## Sus scrofa FRG1 FSHD region gene 1 [F1SES4]

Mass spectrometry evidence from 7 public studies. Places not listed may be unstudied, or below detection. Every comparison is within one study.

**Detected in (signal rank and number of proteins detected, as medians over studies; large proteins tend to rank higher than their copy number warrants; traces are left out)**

• granulosa cells	no. 830 of 4300 (1 study)
• peripheral blood mononuclear cells	no. 1700 of 2800 (1 study)
• lung	no. 2800 of 6100 (1 study)
• ileum	no. 2300 of 3300 (1 study)
• pancreatic ductal organoids	no. 3700 of 8300 (1 study)
• pancreas	no. 3900 of 6500 (2 studies, 3100 to 4700)

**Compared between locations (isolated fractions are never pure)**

• jejunum vs proximal colon, in gastrointestinal mucus of adult pig: 1.5x higher (n=3)